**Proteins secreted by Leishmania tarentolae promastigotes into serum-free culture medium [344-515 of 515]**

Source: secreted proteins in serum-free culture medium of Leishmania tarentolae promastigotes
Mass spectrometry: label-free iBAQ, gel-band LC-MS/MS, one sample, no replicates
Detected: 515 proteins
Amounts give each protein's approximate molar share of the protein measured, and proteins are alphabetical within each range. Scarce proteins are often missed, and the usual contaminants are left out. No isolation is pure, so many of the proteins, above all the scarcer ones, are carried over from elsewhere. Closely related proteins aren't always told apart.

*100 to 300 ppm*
id	protein
A0A1E1IS92	Proliferative cell nuclear antigen (PCNA),putative
A4H3W5	Adenylosuccinate lyase
A4H6S6	Plus3 domain-containing protein
A4H7K5	Nuclear migration protein nudC
A4HAU6	Contig, possible fusion of chromosomes 20 and 34
A4HWC4	Lysine--tRNA ligase
A4HXP7	Activator of Hsp90 ATPase AHSA1-like N-terminal domain-containing protein
A4HYC9	Proteasome regulatory non-ATP-ase subunit, putative
A4I2S6	T-complex protein 1, beta subunit, putative
A4I4X0	Serine/threonine-protein kinase, putative
A4I565	Putative phosphatase 2C
A4I594	Uncharacterized protein
A4I5F6	Pyridoxal kinase, putative
B8Y658	C-1-tetrahydrofolate synthase, cytoplasmic, putative
CGC21_12120	Cytoskeleton-associated protein CAP5.5, putative
CGC21_17635	GDP-mannose pyrophosphorylase
CGC21_32100	Thimet oligopeptidase, putative
D7P7V3	Triacylglycerol lipase-like protein
E9ADV2	5-histidylcysteine sulfoxide synthase
E9AF18	Ribosomal protein L32-like protein
E9AFE7	Cystathione gamma lyase, putative
E9AM70	GTP-binding protein-like protein
E9B201	Succinyl-diaminopimelate desuccinylase-like protein
E9B7B4	Beta-eliminating lyase family protein
E9B7T5	DEAD/DEAH box helicase/Type III restriction enzyme, res subunit, putative
E9BE21	Kinesin-like protein
E9BL28	GTP-binding protein, putative
E9BUU4	Isoleucyl-tRNA synthetase, putative
LgM4147LRVhigh.30.01650.00020	Kinesin, putative
LMJF_04_0460	Adenylosuccinate lyase
LMJF_27_0420	Ribokinase
LMJF_32_0630	AMMECR1 domain-containing protein
LMXM_03_0230	Putative long chain fatty Acyl CoA synthetase
LMXM_08_29_0510	Cofilin-like protein
Q3C165	Glucose-6-phosphate isomerase
Q4JHN0	Stress-induced protein 1
Q4Q281	Putative 1,2-Dihydroxy-3-keto-5-methylthiopentene dioxygenase
Q4Q481	Putative guanylate kinase
Q4QE62	Putative translation initiation factor
Q4QJK0	Putative small GTP-binding protein
Q869B7	Glucose-6-phosphate 1-dehydrogenase
RPS8A	Small ribosomal subunit protein eS8

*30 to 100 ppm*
gene_or_accession	protein_name
A4H6U0	Putative cysteinyl-tRNA synthetase
A4H8S4	Putative kinesin
A4H9H6	Phosphatase 2A Regulatory Subunit A helical domain-containing protein
A4HCT2	Kinesin-like protein
A4HDR8	Transketolase
A4HFQ8	Putative arginyl-tRNA synthetase
A4HHM4	Putative aminopeptidase
A4HIN8	Eukaryotic translation initiation factor 3 subunit 7-like protein
A4HIP7	Putative valyl-tRNA synthetase
A4HJV3	SCG5 protein
A4HKK8	CSN8/PSMD8/EIF3K domain-containing protein
A4HMP2	Putative RNA-binding protein
A4HSQ0	ATP-binding cassette protein subfamily G, member 1
A4HUD9	Mitochondrial isocitrate dehydrogenase
A4HUE7	Folate/biopterin transporter, putative
A4HYS3	Vesicle-fusing ATPase, putative
A4HZM5	Methionine aminopeptidase 2
A4I2V4	Eukaryotic translation initiation factor eIF-4E, putative
A4I633	Uncharacterized protein
A4I6P8	Vacuolar-type proton translocating pyrophosphatase 1, putative
A4I7Y8	Coatomer epsilon subunit, putative
A4IAJ9	Uncharacterized protein
A4IBC7	Aminopeptidase P, putative
A4IDL6	Dipeptidyl-peptidase 8-like serine peptidase, putative
A4IDT9	Vacuolar protein sorting-associated protein-like protein
E9ADL4	Proteasome regulatory non-ATPase subunit, putative
E9AEW4	Putative threonyl-tRNA synthetase
E9AGS1	Uncharacterized protein
E9AJB3	Thioredoxin
E9ALH7	Putative 60S ribosomal protein L13
E9APV8	Putative kinesin K39
E9ASQ6	Transitional endoplasmic reticulum ATPase, putative
E9AVP9	Prefoldin 5-like protein
E9AZQ5	Ribonucleoside-diphosphate reductase
E9B690	Vesicle-associated membrane protein, putative
E9B7M1	D-3-phosphoglycerate dehydrogenase-like protein
E9BCP9	Fucose kinase, putative
E9BDK9	Uncharacterized protein
E9BE94	Phenylalanyl-tRNA synthetase, putative
E9BG81	Uncharacterized protein
E9BJ86	BRO1 domain-containing protein
E9BKL0	ATP-binding cassette protein subfamily A, member 10, putative
E9BMX8	Succinyl-diaminopimelate desuccinylase-like protein
E9BUP6	Kinesin motor domain family protein
GCVL-2	Dihydrolipoyl dehydrogenase
LinJ13.1120	Adenylosuccinate synthetase
LINJ_26_2290	Putative nitrilase
LMJF_03_0230	Putative long chain fatty Acyl CoA synthetase
LMJF_19_0280	Putative sarcoplasmic reticulum glycoprotein
LMJF_26_2700	6-phosphogluconolactonase
LMJF_29_1310	Putative carnitine/choline acetyltransferase
LMJF_35_2440	Fumarylacetoacetase-like C-terminal domain-containing protein
LMJF_36_2420	Serine peptidase, Clan SC, Family S9B
LMJF_36_5100	Uncharacterized protein
LMJF_36_6750	Putative prolyl oligopeptidase
LMXM_14_1370	Putative tyrosyl-tRNA synthetase
LMXM_16_1130	Tyrosyl or methionyl-tRNA synthetase-like protein
LMXM_19_0570	Uncharacterized protein
LMXM_26_1950	Putative mitotubule-associated protein Gb4
LMXM_36_0180	Elongation factor 2
O61136	Calcium motive P-type ATPase
O97220	Tetratricopeptide repeat domain protein
Q4Q140	Putative 40S ribosomal protein S27-1
Q4Q2Z9	Regulator of chromosome condensation
Q4Q3L7	Small nuclear ribonucleoprotein SmD2
Q4Q424	Peptidyl-prolyl cis-trans isomerase
Q4Q6W5	Putative glutamyl-tRNA synthetase
Q4Q6Z5	Glyceraldehyde-3-phosphate dehydrogenase
Q4Q822	Dihydrolipoamide acetyltransferase component of pyruvate dehydrogenase complex
Q4Q893	Putative proteasome regulatory non-ATP-ase subunit 2
Q4QAT9	Ubiquitin carboxyl-terminal hydrolase
Q4QC91	Putative 60S ribosomal protein L9
Q4QCF1	Phosphoglucomutase
Q4QDK0	ATP/ADP translocase
Q4QEL9	Putative kinesin
Q4QEP9	Putative delta-coat protein
Q4QEZ5	Protein tyrosine phosphatase-likie protein
Q4QF95	Putative ATP-binding cassette protein subfamily G,member 4
Q4QFF2	Putative ribonucleoprotein p18, mitochondrial
Q4QFF3	Putative replication Factor A 28 kDa subunit
Q4QFY8	Chaperonin TCP20
Q9U111	Nascent polypeptide associated complex subunit-like protein, copy 1

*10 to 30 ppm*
gene_or_accession	description
A4H796	Putative leucyl-tRNA synthetase
A4HA26	Putative kinesin
A4HAG4	Contig, possible fusion of chromosomes 20 and 34
A4HCJ3	Alanine--tRNA ligase
A4HG20	Putative heat shock protein DNAJ
A4I7R1	Uncharacterized protein
cMDH	Malate dehydrogenase
E9AHJ2	Putative paraflagellar rod protein 1D
E9AHS8	Serine/threonine-protein phosphatase
E9B8N7	5-3 exonuclease, putative
E9BF75	Methionyl-tRNA synthetase, putative
E9BIK6	Mitotubule-associated protein Gb4, putative
E9BTJ8	N-acetyltransferase subunit Nat1, putative
KIN	Kinesin-like protein K39
LMJF_29_2240	Putative aminopeptidase
Q27680	Phosphoribosylpyrophosphate synthetase
Q4Q1X9	Uncharacterized protein
Q4Q2T4	RuvB-like helicase
Q4Q5T1	Uncharacterized protein
Q4Q993	Uncharacterized protein
Q4QI59	Uncharacterized protein
Q4QIC8	Uncharacterized protein

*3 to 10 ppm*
gene_or_accession	description
A0A088RLQ3	C2 domain-containing protein
A0A1E1IVG3	Putative calpain-like cysteine peptidase
A4HMX3	Putative ubiquitin-activating enzyme e1
A4HQ26	Uncharacterized protein
A4HW35	Putative immunodominant antigen
A4HW91	Uncharacterized protein
A4I0I9	Putative dynein heavy chain
E9AC99	Uncharacterized protein
E9ACA0	Uncharacterized protein
E9AJD9	Long chain fatty acid CoA ligase, putative
E9ALI5	Putative kinesin
E9AXX5	PH domain-containing protein
E9B8W1	Uncharacterized protein
E9BR09	Asparaginyl-tRNA synthetase, putative
E9BTM9	Clathrin heavy chain
LMJF_32_3010	Uncharacterized protein
Q4QE93	Mak10 subunit, NatC N(Alpha)-terminal acetyltransferase
Q4QHA3	LsmAD domain-containing protein
Q4QJJ3	Serine/threonine-protein phosphatase

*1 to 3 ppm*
id	protein_name
A4H3J9	FYVE-type domain-containing protein
E9AFD0	Putative ubiquitin-activating enzyme e1
E9AP82	Uncharacterized protein
LMJF_13_1100	Putative leucyl-tRNA synthetase
Q4QCD3	CCR4-NOT transcription complex subunit 1

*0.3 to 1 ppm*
gene_or_accession	protein
A4HFH6	Putative calpain-like cysteine peptidase
E9B297	Putative acetyl-CoA carboxylase